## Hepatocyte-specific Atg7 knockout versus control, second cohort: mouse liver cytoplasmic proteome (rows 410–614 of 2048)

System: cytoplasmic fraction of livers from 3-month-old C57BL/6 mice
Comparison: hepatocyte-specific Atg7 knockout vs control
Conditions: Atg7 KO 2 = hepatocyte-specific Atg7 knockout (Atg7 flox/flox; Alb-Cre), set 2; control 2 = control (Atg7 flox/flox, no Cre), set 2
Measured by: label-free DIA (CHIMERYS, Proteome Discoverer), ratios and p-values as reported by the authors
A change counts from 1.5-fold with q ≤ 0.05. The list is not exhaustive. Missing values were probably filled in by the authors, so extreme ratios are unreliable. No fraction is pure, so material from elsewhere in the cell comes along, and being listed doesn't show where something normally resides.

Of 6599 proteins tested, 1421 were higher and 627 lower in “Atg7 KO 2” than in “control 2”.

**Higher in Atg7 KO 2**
gene_name	accession	name	fold	q
Rbm43	Q99J64	RNA-binding protein 43	6.9-fold	0.002
Tnfaip8	Q921Z5	Tumor necrosis factor alpha-induced protein 8	6.9-fold	0.0007
Gtf2a1	Q99PM3	Transcription initiation factor IIA subunit 1	6.8-fold	0.01
Unc119	Q9Z2R6	Protein unc-119 homolog A	6.8-fold	0.04
Nt5c3b	Q3UFY7	7-methylguanosine phosphate-specific 5'-nucleotidase	6.8-fold	0.0009
Myof	Q69ZN7	Myoferlin	6.8-fold	0.002
Prmt3	Q922H1	Protein arginine N-methyltransferase 3	6.8-fold	0.01
Uprt	B1AVZ0	Uracil phosphoribosyltransferase homolog	6.8-fold	0.002
Mical1	Q8VDP3	[F-actin]-monooxygenase MICAL1	6.8-fold	0.0003
Gltp	Q9JL62	Glycolipid transfer protein	6.8-fold	0.0003
Mcm3	P25206	DNA replication licensing factor MCM3	6.7-fold	0.001
Hp	Q61646	Haptoglobin	6.7-fold	2e-05
Cygb	Q9CX80	Cytoglobin	6.6-fold	0.0007
Ifi27l2b	Q8VC49	Interferon alpha-inducible protein 27-like protein 2B	6.6-fold	0.04
Plcg2	Q8CIH5	1-phosphatidylinositol 4,5-bisphosphate phosphodiesterase gamma-2	6.6-fold	0.0004
Ubxn8	Q9QZ49	UBX domain-containing protein 8	6.5-fold	0.004
Samd9l	Q69Z37	Sterile alpha motif domain-containing protein 9-like	6.5-fold	6e-06
Ireb2	Q811J3	Iron-responsive element-binding protein 2	6.5-fold	1e-05
Slc35d1	A2AKQ0	Nucleotide sugar transporter SLC35D1	6.4-fold	5e-08
B3galt6	Q91Z92	Beta-1,3-galactosyltransferase 6	6.4-fold	0.009
Blvrb	Q923D2	Flavin reductase (NADPH)	6.4-fold	5e-11
Ubac2	Q8R1K1	Ubiquitin-associated domain-containing protein 2	6.4-fold	1e-06
Eogt	Q8BYW9	EGF domain-specific O-linked N-acetylglucosamine transferase	6.4-fold	0.0004
Gstm1	P10649	Glutathione S-transferase Mu 1	6.4-fold	8e-09
Epb41l1	Q9Z2H5	Band 4.1-like protein 1	6.4-fold	5e-08
Tap1	P21958	Antigen peptide transporter 1	6.4-fold	8e-05
Smc4	Q8CG47	Structural maintenance of chromosomes protein 4	6.3-fold	0.004
Lmnb1	P14733	Lamin-B1	6.3-fold	0.01
Bscl2	Q9Z2E9	Seipin	6.3-fold	2e-06
Vasp	P70460	Vasodilator-stimulated phosphoprotein	6.2-fold	0.009
Zc2hc1a	Q8BJH1	Zinc finger C2HC domain-containing protein 1A	6.2-fold	0.02
Hs2st1	Q8R3H7	Heparan sulfate 2-O-sulfotransferase 1	6.2-fold	0.004
Lgals3	P16110	Galectin-3	6.2-fold	0.001
Ezr	P26040	Ezrin	6.1-fold	0.005
Prkcd	P28867	Protein kinase C delta type	6.1-fold	0.01
Psph	Q99LS3	Phosphoserine phosphatase	6.1-fold	2e-07
Ino80b	Q99PT3	INO80 complex subunit B	6.1-fold	0.0006
Mapt	P10637	Microtubule-associated protein tau	6.1-fold	8e-06
Gmds	Q8K0C9	GDP-mannose 4,6 dehydratase	6.1-fold	0.003
Smad3	Q8BUN5	Mothers against decapentaplegic homolog 3	6.1-fold	0.001
Pofut2	Q8VHI3	GDP-fucose protein O-fucosyltransferase 2	6.1-fold	0.008
Irf2bp2	E9Q1P8	Interferon regulatory factor 2-binding protein 2	6.1-fold	0.0002
Snx15	Q91WE1	Sorting nexin-15	6-fold	0.02
H2-DMb1	P35737	Class II histocompatibility antigen, M beta 1 chain	6-fold	0.02
Abhd4	Q8VD66	(Lyso)-N-acylphosphatidylethanolamine lipase	6-fold	9e-07
Impact	O55091	Protein IMPACT	6-fold	0.001
Ap3s1	Q9DCR2	AP-3 complex subunit sigma-1	5.9-fold	2e-07
Pakap	O54931	PALM2-AKAP2 fusion protein	5.9-fold	1e-05
Trim32	Q8CH72	E3 ubiquitin-protein ligase TRIM32	5.9-fold	0.001
Bloc1s6	Q9R0C0	Biogenesis of lysosome-related organelles complex 1 subunit 6	5.9-fold	0.0004
Niban2	Q8R1F1	Protein Niban 2	5.9-fold	4e-05
Kcmf1	Q80UY2	E3 ubiquitin-protein ligase KCMF1	5.9-fold	0.003
Gsr	P47791	Glutathione reductase, mitochondrial	5.9-fold	5e-11
Mad2l1	Q9Z1B5	Mitotic spindle assembly checkpoint protein MAD2A	5.9-fold	8e-05
Twf2	Q9Z0P5	Twinfilin-2	5.9-fold	0.01
Ndc1	Q8VCB1	Nucleoporin NDC1	5.8-fold	0.0002
Srsf9	Q9D0B0	Serine/arginine-rich splicing factor 9	5.8-fold	0.03
Sms	P97355	Spermine synthase	5.8-fold	0.003
Ermp1	Q3UVK0	Endoplasmic reticulum metallopeptidase 1	5.8-fold	2e-06
Ly75	Q60767	Lymphocyte antigen 75	5.8-fold	0.01
Bgn	P28653	Biglycan	5.8-fold	0.0008
Acot9	Q9R0X4	Acyl-coenzyme A thioesterase 9, mitochondrial	5.8-fold	3e-05
Poglut3	G5E897	Protein O-glucosyltransferase 3	5.8-fold	9e-06
Usp20	Q8C6M1	Ubiquitin carboxyl-terminal hydrolase 20	5.7-fold	0.0004
Ubqln2	Q9QZM0	Ubiquilin-2	5.7-fold	1e-07
Mfsd10	Q9D2V8	Major facilitator superfamily domain-containing protein 10	5.7-fold	0.0009
Lpin3	Q99PI4	Phosphatidate phosphatase LPIN3	5.7-fold	3e-05
Spg11	Q3UHA3	Spatacsin	5.7-fold	0.0002
Mcl1	P97287	Induced myeloid leukemia cell differentiation protein Mcl-1 homolog	5.7-fold	0.01
Plod3	Q9R0E1	Multifunctional procollagen lysine hydroxylase and glycosyltransferase LH3	5.7-fold	0.0002
Dhx58	Q99J87	ATP-dependent RNA helicase DHX58	5.6-fold	0.0004
Cds2	Q99L43	Phosphatidate cytidylyltransferase 2	5.6-fold	2e-06
Prune1	Q8BIW1	Exopolyphosphatase PRUNE1	5.6-fold	3e-07
Csad	Q9DBE0	Cysteine sulfinic acid decarboxylase	5.6-fold	0.008
Tnc	Q80YX1	Tenascin	5.5-fold	0.0008
Nucb2	P81117	Nucleobindin-2	5.5-fold	0.006
Trex1	Q91XB0	Three-prime repair exonuclease 1	5.5-fold	2e-05
Psmb9	P28076	Proteasome subunit beta type-9	5.5-fold	0.0006
Poldip3	Q8BG81	Polymerase delta-interacting protein 3	5.5-fold	0.04
Cd34	Q64314	Hematopoietic progenitor cell antigen CD34	5.5-fold	0.0003
Mvp	Q9EQK5	Major vault protein	5.5-fold	9e-08
Clec7a	Q6QLQ4	C-type lectin domain family 7 member A	5.5-fold	0.04
Txnrd1	Q9JMH6	Thioredoxin reductase 1, cytoplasmic	5.4-fold	5e-11
Oga	Q9EQQ9	Protein O-GlcNAcase	5.4-fold	6e-05
Mrtfb	P59759	Myocardin-related transcription factor B	5.4-fold	2e-06
Heph	Q9Z0Z4	Hephaestin	5.4-fold	0.0002
Rcn2	Q8BP92	Reticulocalbin-2	5.4-fold	4e-05
Eef1akmt2	Q9D853	EEF1A lysine methyltransferase 2	5.4-fold	0.01
Vezt	Q3ZK22	Vezatin	5.3-fold	0.002
Pigo	Q9JJI6	GPI ethanolamine phosphate transferase 3, catalytic subunit	5.3-fold	0.0002
Pdp1	Q3UV70	[Pyruvate dehydrogenase [acetyl-transferring]]-phosphatase 1, mitochondrial	5.2-fold	0.0001
Gsdme	Q9Z2D3	Gasdermin-E	5.2-fold	0.0006
Pbxip1	Q3TVI8	Pre-B-cell leukemia transcription factor-interacting protein 1	5.2-fold	0.04
Xaf1	Q5NBU8	XIAP-associated factor 1	5.2-fold	9e-05
Ifit3	Q64345	Interferon-induced protein with tetratricopeptide repeats 3	5.2-fold	0.0007
Ghdc	Q99J23	GH3 domain-containing protein	5.1-fold	5e-07
Lpxn	Q99N69	Leupaxin	5.1-fold	2e-05
Rnf135	Q9CWS1	E3 ubiquitin-protein ligase RNF135	5.1-fold	0.0001
Col3a1	P08121	Collagen alpha-1(III) chain	5.1-fold	0.01
Carmil1	Q6EDY6	F-actin-uncapping protein LRRC16A	5.1-fold	0.008
Adgre1	Q61549	Adhesion G protein-coupled receptor E1	5.1-fold	6e-05
H2-Ab1	P14483	H-2 class II histocompatibility antigen, A beta chain	5.1-fold	0.04

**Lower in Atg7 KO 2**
gene	protein_id	description	fold	q
Nat8f2	Q8CHQ9	N-acetyltransferase family 8 member 2	2.7-fold	7e-05
Phyh	O35386	Phytanoyl-CoA dioxygenase, peroxisomal	2.7-fold	0.0006
Slc25a16	Q8C0K5	Solute carrier family 25 member 16	2.7-fold	0.003
Mmaa	Q8C7H1	Methylmalonic aciduria type A homolog, mitochondrial	2.7-fold	8e-06
C8g	Q8VCG4	Complement component C8 gamma chain	2.7-fold	0.02
Trim14	Q8BVW3	Tripartite motif-containing protein 14	2.7-fold	0.0007
Afmid	Q8K4H1	Kynurenine formamidase	2.7-fold	2e-05
Rbpms2	Q8VC52	RNA-binding protein with multiple splicing 2	2.7-fold	9e-06
Ggact	Q923B0	Gamma-glutamylaminecyclotransferase	2.7-fold	4e-06
Selenoo	Q9DBC0	Protein adenylyltransferase SelO, mitochondrial	2.6-fold	2e-08
Tmem214	Q8BM55	Transmembrane protein 214	2.6-fold	7e-05
Haao	Q78JT3	3-hydroxyanthranilate 3,4-dioxygenase	2.6-fold	2e-07
Stab2	Q8R4U0	Stabilin-2	2.6-fold	0.005
Timm21	Q8CCM6	Mitochondrial import inner membrane translocase subunit Tim21	2.6-fold	0.0001
Ecsit	Q9QZH6	Evolutionarily conserved signaling intermediate in Toll pathway, mitochondrial	2.6-fold	0.007
Dlg1	Q811D0	Disks large homolog 1	2.6-fold	3e-05
Ogt	Q8CGY8	UDP-N-acetylglucosamine--peptide N-acetylglucosaminyltransferase 110 kDa subunit	2.6-fold	3e-05
Dbt	P53395	Lipoamide acyltransferase component of branched-chain alpha-keto acid dehydrogenase complex, mitochondrial	2.6-fold	6e-06
Gpcpd1	Q8C0L9	Glycerophosphocholine phosphodiesterase GPCPD1	2.6-fold	0.006
Phkg2	Q9DB30	Phosphorylase b kinase gamma catalytic chain, liver/testis isoform	2.6-fold	3e-05
Pla2g15	Q8VEB4	Lysosomal phospholipase A and acyltransferase	2.6-fold	0.004
Bco2	Q99NF1	Carotenoid-cleaving dioxygenase, mitochondrial	2.6-fold	0.03
Gchfr	P99025	GTP cyclohydrolase 1 feedback regulatory protein	2.6-fold	0.0002
Grsf1	Q8C5Q4	G-rich sequence factor 1	2.6-fold	0.003
Acaa2	Q8BWT1	3-ketoacyl-CoA thiolase, mitochondrial	2.6-fold	2e-08
Scarb1	Q61009	Scavenger receptor class B member 1	2.6-fold	0.0004
Itpr2	Q9Z329	Inositol 1,4,5-trisphosphate-gated calcium channel ITPR2	2.6-fold	0.0007
Rhot1	Q8BG51	Mitochondrial Rho GTPase 1	2.6-fold	0.02
Fgf1	P61148	Fibroblast growth factor 1	2.6-fold	0.0002
Lin7a	Q8JZS0	Protein lin-7 homolog A	2.5-fold	0.0008
Etfdh	Q921G7	Electron transfer flavoprotein-ubiquinone oxidoreductase, mitochondrial	2.5-fold	3e-08
Maob	Q8BW75	Amine oxidase [flavin-containing] B	2.5-fold	0.02
Clec2d	Q91V08	C-type lectin domain family 2 member D	2.5-fold	0.001
Mmut	P16332	Methylmalonyl-CoA mutase, mitochondrial	2.5-fold	5e-08
Ugt3a1	Q3UP75	UDP-glucuronosyltransferase 3A1	2.5-fold	0.002
Gcdh	Q60759	Glutaryl-CoA dehydrogenase, mitochondrial	2.5-fold	3e-08
Fgg	Q8VCM7	Fibrinogen gamma chain	2.5-fold	1e-05
Gba1	P17439	Lysosomal acid glucosylceramidase	2.5-fold	2e-05
Ugt3a2	Q8JZZ0	UDP-glucuronosyltransferase 3A2	2.5-fold	0.004
Cutc	Q9D8X1	Copper homeostasis protein cutC homolog	2.5-fold	0.0001
Tubgcp3	P58854	Gamma-tubulin complex component 3	2.5-fold	0.0001
Cbs	Q91WT9	Cystathionine beta-synthase	2.5-fold	9e-05
Eva1a	Q91WM6	Protein eva-1 homolog A	2.5-fold	6e-06
Crot	Q9DC50	Peroxisomal carnitine O-octanoyltransferase	2.4-fold	0.04
Slc47a1	Q8K0H1	Multidrug and toxin extrusion protein 1	2.4-fold	0.04
Tlcd2	Q8VC26	TLC domain-containing protein 2	2.4-fold	0.0007
Bhmt	O35490	Betaine--homocysteine S-methyltransferase 1	2.4-fold	1e-05
Neu1	O35657	Sialidase-1	2.4-fold	0.01
Cdh2	P15116	Cadherin-2	2.4-fold	0.002
Itpr1	P11881	Inositol 1,4,5-trisphosphate-gated calcium channel ITPR1	2.4-fold	6e-05
Rangap1	P46061	Ran GTPase-activating protein 1	2.4-fold	0.005
Amy1	P00687	Alpha-amylase 1	2.4-fold	0.0006
Slc25a51	Q5HZI9	Mitochondrial nicotinamide adenine dinucleotide transporter SLC25A51	2.4-fold	0.01
Gaa	P70699	Lysosomal alpha-glucosidase	2.4-fold	0.0004
Scarb2	O35114	Lysosome membrane protein 2	2.4-fold	2e-05
Ptcd3	Q14C51	Small ribosomal subunit protein mS39	2.4-fold	0.002
Rin3	P59729	Ras and Rab interactor 3	2.4-fold	0.03
Ptprk	P35822	Receptor-type tyrosine-protein phosphatase kappa	2.4-fold	0.004
Clec4g	Q8BNX1	C-type lectin domain family 4 member G	2.4-fold	0.006
Mif4gd	Q3UBZ5	MIF4G domain-containing protein	2.4-fold	0.0005
Ighg1	P01869	Ig gamma-1 chain C region, membrane-bound form	2.4-fold	0.02
Letmd1	Q924L1	LETM1 domain-containing protein 1	2.4-fold	0.008
Gcat	O88986	2-amino-3-ketobutyrate coenzyme A ligase, mitochondrial	2.3-fold	1e-05
Sema4g	Q9WUH7	Semaphorin-4G	2.3-fold	0.008
Gls2	Q571F8	Glutaminase liver isoform, mitochondrial	2.3-fold	8e-06
Timm9	Q9WV98	Mitochondrial import inner membrane translocase subunit Tim9	2.3-fold	0.04
Uroc1	Q8VC12	Urocanate hydratase	2.3-fold	8e-05
Coq8a	Q60936	Atypical kinase COQ8A, mitochondrial	2.3-fold	0.0001
Atp5f1c	Q91VR2	ATP synthase F(1) complex subunit gamma, mitochondrial	2.3-fold	0.0005
Snd1	Q78PY7	Staphylococcal nuclease domain-containing protein 1	2.3-fold	6e-07
Rhot2	Q8JZN7	Mitochondrial Rho GTPase 2	2.3-fold	0.02
Isoc2a	P85094	Isochorismatase domain-containing protein 2A	2.3-fold	4e-06
Slc25a13	Q9QXX4	Electrogenic aspartate/glutamate antiporter SLC25A13, mitochondrial	2.3-fold	2e-06
Acy1	Q99JW2	Aminoacylase-1	2.3-fold	0.006
Slc25a45	Q8CFJ7	Solute carrier family 25 member 45	2.3-fold	0.0002
Nlrx1	Q3TL44	NLR family member X1	2.3-fold	0.003
Cd302	Q9DCG2	CD302 antigen	2.3-fold	3e-06
Adcy9	P51830	Adenylate cyclase type 9	2.3-fold	0.0009
Dio1	Q61153	Type I iodothyronine deiodinase	2.3-fold	0.009
Slc25a42	Q8R0Y8	Mitochondrial coenzyme A transporter SLC25A42	2.3-fold	1e-05
Acsl1	P41216	Long-chain-fatty-acid--CoA ligase 1	2.3-fold	6e-05
Mocs2	Q9Z223	Molybdopterin synthase catalytic subunit	2.3-fold	4e-05
Hbs1l	Q69ZS7	HBS1-like protein	2.3-fold	0.003
Acp6	Q8BP40	Lysophosphatidic acid phosphatase type 6	2.3-fold	0.0002
Mpc2	Q9D023	Mitochondrial pyruvate carrier 2	2.3-fold	0.04
Septin10	Q8C650	Septin-10	2.3-fold	0.0003
Adhfe1	Q8R0N6	Hydroxyacid-oxoacid transhydrogenase, mitochondrial	2.3-fold	6e-05
Nherf1	P70441	Na(+)/H(+) exchange regulatory cofactor NHE-RF1	2.3-fold	6e-06
Sdf2l1	Q9ESP1	Stromal cell-derived factor 2-like protein 1	2.3-fold	0.009
Ndufv3	Q8BK30	NADH dehydrogenase [ubiquinone] flavoprotein 3, mitochondrial	2.2-fold	0.04
Phka2	Q8BWJ3	Phosphorylase b kinase regulatory subunit alpha, liver isoform	2.2-fold	5e-06
Ldlr	P35951	Low-density lipoprotein receptor	2.2-fold	0.01
Hfe	P70387	Hereditary hemochromatosis protein homolog	2.2-fold	0.03
Slc10a5	Q5PT54	Sodium/bile acid cotransporter 5	2.2-fold	0.009
Tpcn1	Q9EQJ0	Two pore calcium channel protein 1	2.2-fold	0.005
Nnt	Q61941	NAD(P) transhydrogenase, mitochondrial	2.2-fold	0.0007
Synj2bp	Q9D6K5	Synaptojanin-2-binding protein	2.2-fold	0.002
Ugt2a3	Q8BWQ1	UDP-glucuronosyltransferase 2A3	2.2-fold	4e-05
Hdhd3	Q9CYW4	Haloacid dehalogenase-like hydrolase domain-containing protein 3	2.2-fold	1e-05
Pid1	Q3UBG2	PTB-containing, cubilin and LRP1-interacting protein	2.2-fold	0.003
Opa1	P58281	Dynamin-like GTPase OPA1, mitochondrial	2.2-fold	3e-07
Hdlbp	Q8VDJ3	Vigilin	2.2-fold	4e-07
Dhodh	O35435	Dihydroorotate dehydrogenase (quinone), mitochondrial	2.2-fold	0.03